== CACYBP, Calcyclin-binding protein, Gallus gallus ==

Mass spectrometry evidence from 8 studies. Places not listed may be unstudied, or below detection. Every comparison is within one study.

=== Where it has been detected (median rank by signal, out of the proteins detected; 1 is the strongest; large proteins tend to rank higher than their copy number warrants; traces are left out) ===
- bursa of Fabricius (Gallus gallus with Reticuloendotheliosis virus); #450 of 5600 (1 study)
- DT40 cells; #490 of 5100 (2 studies, 310 to 670)
- chondrogenic micromass culture; #980 of 5900 (1 study)
- midbrain; #1300 of 5800 (1 study)
- liver; #2000 of 5300 (1 study)
- brain; #2400 of 6300 (1 study)

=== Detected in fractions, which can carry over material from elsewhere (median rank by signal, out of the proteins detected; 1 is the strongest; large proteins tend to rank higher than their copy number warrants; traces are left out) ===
- DT40 cells, chromatin; #1000 of 4200 (1 study)

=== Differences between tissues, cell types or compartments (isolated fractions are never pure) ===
- migrasomes (collagen) vs cell body [Gallus gallus embryo cells]: 1.5-fold lower (n=3)
- migrasomes (trypsin) vs cell body [Gallus gallus embryo cells]: 1.5-fold lower (n=2)